# Glycine max NADH dehydrogenase [ubiquinone] iron-sulfur protein 4, mitochondrial (LOC100526873) [C6T2L5]

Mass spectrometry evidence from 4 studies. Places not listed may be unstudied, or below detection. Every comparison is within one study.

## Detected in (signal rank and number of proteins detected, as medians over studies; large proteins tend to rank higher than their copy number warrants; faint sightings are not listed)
- radicle; no. 1000 of 3100 (1 study)
- alternative protein food; no. 1900 of 4300 (1 study)
- root; no. 2300 of 5500 (1 study)
- leaf; no. 2700 of 7200 (1 study)